MYO1B (Myosin IB) in Sus scrofa [A0A5G2QDQ8]

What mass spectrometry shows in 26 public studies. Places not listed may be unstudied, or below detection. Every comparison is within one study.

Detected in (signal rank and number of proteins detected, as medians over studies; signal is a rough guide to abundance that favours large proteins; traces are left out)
granulosa cells  #150 of 3100 (1 study)
anterior pituitary cells  #350 of 6400 (1 study)
ileum  #260 of 3300 (1 study)
IPEC-J2 cells  #290 of 2000 (1 study)
pancreatic ductal organoids  #590 of 8300 (1 study)
jejunum  #400 of 3500 (1 study)
lung upper lobe  #450 of 2900 (1 study)
lung lower lobe  #490 of 3200 (1 study)
IPEC-J2 cells (Sus scrofa with Salmonella enterica)  #450 of 2100 (1 study)
glomerulus  #380 of 1400 (1 study)
lung  #840 of 4600 (1 study)
oocytes  #510 of 1700 (1 study)
pancreas  #1000 of 6500 (2 studies, 940 to 1100)
lung  #830 of 4200 (2 studies, 710 to 950)
proximal colon  #1000 of 3500 (1 study)
stomach pylorus  #980 of 3000 (1 study)
artery  #840 of 2100 (1 study)
distal colon  #1100 of 3200 (1 study)
cecum  #1100 of 3500 (1 study)
stomach fundus  #1100 of 2400 (1 study)
liver  #1400 of 3700 (2 studies, 920 to 1800)
breast  #1100 of 2200 (1 study)
caudate nucleus  #1700 of 5100 (1 study)
endometrium  #1700 of 5100 (1 study)
duodenum  #1600 of 3500 (1 study)
pituitary gland  #2300 of 6400 (1 study)
kidney  #1800 of 3300 (1 study)
longissimus dorsi muscle  #2800 of 5100 (1 study)
right ventricle  #2900 of 5000 (1 study)
right atrium  #3200 of 5200 (1 study)

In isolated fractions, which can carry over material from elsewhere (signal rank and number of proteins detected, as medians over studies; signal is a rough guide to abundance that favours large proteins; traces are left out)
seminal plasma, extracellular vesicles  #91 of 1500 (4 studies, 43 to 100)

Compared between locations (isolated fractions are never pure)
jejunum vs proximal colon, in gastrointestinal mucus of adult pig: 1.5x lower (n=3)